**Oryza sativa Os01g0788200 NTF2-related export protein**

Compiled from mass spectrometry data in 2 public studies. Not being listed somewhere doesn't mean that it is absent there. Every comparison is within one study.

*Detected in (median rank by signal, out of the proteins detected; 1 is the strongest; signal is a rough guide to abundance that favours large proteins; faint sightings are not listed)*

leaf; no. 3400 of 7500 (1 study)
seed; no. 3400 of 6000 (1 study)

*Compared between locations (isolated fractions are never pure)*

seed vs leaf [Oryza sativa]: 2.8x higher (n=3)